ANK_REP_REGION domain-containing protein (KANK2), Cavia porcellus

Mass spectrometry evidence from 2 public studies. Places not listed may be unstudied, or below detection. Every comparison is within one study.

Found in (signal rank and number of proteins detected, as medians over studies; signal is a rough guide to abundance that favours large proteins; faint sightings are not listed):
  choroid  no. 340 of 6700 (1 study)
  sclera  no. 400 of 6100 (1 study)

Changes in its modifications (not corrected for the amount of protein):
  S385 phosphorylation (XP_013005551.1): aortic constriction plus isoproterenol heart failure vs sham control, in left ventricle free wall of guinea pig hearts: 1.4-fold higher (n=4)
  S385 phosphorylation (XP_013005551.1): SB p38 inhibitor treatment vs no inhibitor, both in aortic constriction plus isoproterenol heart failure, in left ventricle free wall of guinea pig hearts: 1.5-fold lower (n=4)